== Rattus norvegicus Tgfbi, Transforming growth factor-beta-induced protein ig-h3 ==

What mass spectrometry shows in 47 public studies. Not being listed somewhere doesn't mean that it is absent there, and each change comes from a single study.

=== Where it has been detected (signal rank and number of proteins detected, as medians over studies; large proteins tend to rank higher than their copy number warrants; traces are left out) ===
* biotube graft	no. 66 of 1600 (1 study)
* skin	no. 73 of 780 (1 study)
* trigeminal ganglion	no. 280 of 4800 (1 study)
* colon	no. 230 of 1800 (1 study)
* cochlea	no. 330 of 2000 (1 study)
* thymus	no. 480 of 3800 (1 study)
* glomerulus	no. 640 of 6200 (1 study)
* ovary	no. 460 of 2400 (1 study)
* neurointermediate lobe of pituitary	no. 860 of 7400 (2 studies, 410 to 1300)
* right ventricle	no. 870 of 5300 (1 study)
* cerebrospinal fluid	no. 270 of 480 (1 study)
* right atrium	no. 1000 of 5700 (1 study)
* left atrium	no. 1000 of 5600 (1 study)
* kidney	no. 1200 of 6200 (4 studies, 990 to 2500)
* skeletal muscle	no. 910 of 3400 (1 study)
* prostate	no. 970 of 3900 (1 study)
* left ventricle	no. 1300 of 5400 (1 study)
* heart	no. 1200 of 4400 (7 studies, 840 to 1600)
* liver	no. 1300 of 3600 (8 studies, middle half 1200 to 1400)
* blood	no. 810 of 1400 (1 study)
* INS-1E cells	no. 2400 of 10000 (1 study)
* heart left ventricle	no. 1500 of 3400 (3 studies, 1400 to 1900)
* lung	no. 2300 of 7600 (2 studies, 1400 to 3300)
* submandibular gland	no. 2000 of 4700 (1 study)
* kidney tubules	no. 2300 of 5900 (1 study)
* RCS cells	no. 1800 of 3400 (1 study)
* testis	no. 2100 of 4400 (2 studies, 2000 to 2200)
* spinal cord	no. 3500 of 6700 (2 studies, 3400 to 3600)
* bone marrow mesenchymal stromal cells	no. 4100 of 7300 (1 study)
* hippocampus	no. 5100 of 8500 (2 studies, 4500 to 5700)

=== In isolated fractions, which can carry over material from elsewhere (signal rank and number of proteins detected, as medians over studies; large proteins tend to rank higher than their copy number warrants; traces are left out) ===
* adrenal cortex, extracellular matrix	no. 36 of 170 (1 study)
* INS-1E cells, nucleus	no. 1300 of 9300 (1 study)
* INS-1E cells, membranes	no. 1700 of 9300 (1 study)

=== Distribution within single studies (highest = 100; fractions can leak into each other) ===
* kidney 100, skeletal muscle 90, lung 55, testis 29
* tumor cell spheroids 100, angiotumoroids 25, microvascular fragment spheroids 20
* fractions of INS-1E cells: nucleus 100, membranes 44, whole 30, cytoplasm 3

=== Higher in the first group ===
* heart tissue of rats; myocardial infarction vs sham operation, 15 days after operation: 1.8-fold (n=3)
* left ventricular myocardium of adult male Sprague-Dawley rats; 4 h after 13.5 min ischemia-reperfusion vs early time point, without preconditioning: 1.5-fold (n=8)
* lung tissue of rats; 3 h after oleic acid vs before treatment: 1.7-fold (n=3)
* primary cells from DMBA-induced mammary tumours of female Wistar rats, expanded in culture; 3D spheroid culture vs 2D monolayer culture: 9.6-fold (n=5)

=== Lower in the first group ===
* angiotumoroids of primary rat breast tumor cells co-cultured with adipose-derived microvascular fragments in low-attachment culture vs spheroids of primary rat breast tumor cells grown in low-attachment culture; angiotumoroid (tumor cells plus microvascular fragments) vs tumor cell spheroid: 4.1-fold (n=4)
* colon tissue of rats; TNBS-induced ulcerative colitis vs untreated control: 1.5-fold (n=3)

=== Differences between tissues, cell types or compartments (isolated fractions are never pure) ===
* Rattus norvegicus; brain vs liver: quantified only in liver (n=3)
* Rattus norvegicus INS-1E cells; cytoplasm vs total lysate: 11-fold lower (n=3)
* Rattus norvegicus INS-1E cells; nucleus vs total lysate: 3-fold higher (n=3)
* Rattus norvegicus; tubules vs glomeruli, after ex vivo perifusion: 6.8-fold lower (n=3)
* Rattus norvegicus; lung vs kidney: 1.9-fold lower (n=4)
* Rattus norvegicus; testis vs kidney: 3.3-fold lower (n=4)